**mRNA-bound proteins of mouse mIMCD-3 cells under normoxia: UV-crosslinked versus non-crosslinked oligo-dT capture**

To capture proteins bound directly to mRNA, mIMCD-3 mouse collecting duct cells were labelled with 4-thiouridine and crosslinked with UVA light. The polyadenylated RNA was then pulled down on oligo-dT beads. Samples processed the same way without crosslinking control for proteins that stick to the beads or to RNA without being covalently attached. Proteins enriched over this control make up the cells' mRNA interactome.

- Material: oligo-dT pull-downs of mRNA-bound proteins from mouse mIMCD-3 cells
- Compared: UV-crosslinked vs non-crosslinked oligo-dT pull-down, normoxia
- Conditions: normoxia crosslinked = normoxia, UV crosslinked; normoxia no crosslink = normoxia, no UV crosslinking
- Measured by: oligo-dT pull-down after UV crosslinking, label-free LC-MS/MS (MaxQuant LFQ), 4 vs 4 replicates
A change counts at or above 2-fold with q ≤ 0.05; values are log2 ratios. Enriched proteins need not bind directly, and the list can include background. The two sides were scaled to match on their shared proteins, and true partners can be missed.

Of 398 proteins compared, 78 were enriched.

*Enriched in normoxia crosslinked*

| symbol | log2 fold change | consistent replicates |
| --- | --- | --- |
| Snd1 | +2.9 | 4/4 |
| Eif4h | +2.7 | 4/4 |
| Ptbp2 | +2.5 | 3/3 |
| Eif4b | +2.4 | 4/4 |
| Purb | +2.3 | 2/2 |
| Tia1 | +2.2 | 4/4 |
| Eif3c | +2.2 | 4/4 |
| Ybx1 | +2.2 | 4/4 |
| Heatr1 | +2.1 | 2/2 |
| Cpeb4 | +2.1 | 3/3 |
| Ybx3 | +2.1 | 4/4 |
| Ccdc9 | +2.1 | 2/2 |
| Ptbp3 | +2.1 | 3/3 |
| Raly | +2.1 | 3/3 |
| Lsm14a | +2.1 | 2/2 |
| Alyref | +2.1 | 4/4 |
| Fxr2 | +2.0 | 4/4 |
| Fyttd1 | +2.0 | 3/3 |
| Rps28 | +2.0 | 3/3 |
| Rps10 | +2.0 | 4/4 |
| Pspc1 | +2.0 | 3/3 |
| Fxr1 | +1.8 | 4/4 |
| Ssb | +1.8 | 4/4 |
| Hnrnpab | +1.8 | 4/4 |
| Mrps23 | +1.8 | 2/2 |
| Eif3g | +1.8 | 2/2 |
| Fmr1 | +1.8 | 3/3 |
| Igf2bp2 | +1.8 | 4/4 |
| Dazap1 | +1.8 | 3/3 |
| Hnrnpul2 | +1.7 | 4/4 |
| Nsun2 | +1.7 | 3/3 |
| Hnrnpf | +1.7 | 4/4 |
| G3bp1 | +1.7 | 3/3 |
| Slirp | +1.6 | 3/3 |
| Znf326 | +1.6 | 2/2 |
| Api5 | +1.6 | 2/2 |
| Hnrnpa0 | +1.6 | 4/4 |
| Rps19 | +1.6 | 4/4 |
| Eif3a | +1.6 | 4/4 |
| Gar1 | +1.6 | 3/3 |
| Srsf9 | +1.5 | 2/2 |
| Serbp1 | +1.5 | 4/4 |
| Tial1 | +1.5 | 3/3 |
| Fubp1 | +1.5 | 4/4 |
| Chtop | +1.5 | 4/4 |
| Igf2bp3 | +1.5 | 3/3 |
| Rps3 | +1.5 | 4/4 |
| Hnrnpll | +1.5 | 3/3 |
| Mov10 | +1.5 | 4/4 |
| Fubp3 | +1.4 | 4/4 |
| Aqr | +1.4 | 3/3 |
| Eif4a1 | +1.4 | 3/3 |
| Rpl27a | +1.4 | 2/2 |
| Nifk | +1.4 | 3/3 |
| Hdlbp | +1.4 | 4/4 |
| Surf6 | +1.4 | 2/2 |
| Pum2 | +1.3 | 4/4 |
| Ddx3x | +1.3 | 4/4 |
| Rps13 | +1.3 | 3/3 |
| Caprin1 | +1.3 | 4/4 |
| Elavl1 | +1.3 | 4/4 |
| Wdr46 | +1.3 | 3/3 |
| Rbm3 | +1.3 | 4/4 |
| Ptcd3 | +1.3 | 4/4 |
| Pura | +1.3 | 3/3 |
| Sf3b4 | +1.2 | 3/3 |
| Ubap2l | +1.2 | 3/3 |
| Myef2 | +1.2 | 3/3 |
| U2af1 | +1.1 | 3/3 |
| Usb1 | +1.1 | 4/4 |
| Mex3a | +1.1 | 3/3 |
| Poldip3 | +1.1 | 3/3 |
| Hnrnpa3 | +1.0 | 4/4 |
| Hnrnpl | +1.0 | 4/4 |
| Rsl1d1 | +1.0 | 4/4 |

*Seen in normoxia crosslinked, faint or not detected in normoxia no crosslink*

| gene | replicates detected |
| --- | --- |
| Rbms2 | 4/4 |
| Dhx16 | 4/4 |
| Sap18 | 4/4 |

Most of the enriched proteins are classic mRNA-binding proteins. They include translation initiation factors (eIF4H, eIF4B, eIF3 subunits), Y-box proteins, polypyrimidine tract-binding proteins, the fragile X protein family (FMR1, FXR1, FXR2), TIA1 and the export adaptor ALYREF. Enrichment over the non-crosslinked control reflects how much a protein depends on crosslinking to be captured, not how abundant it is in the cell.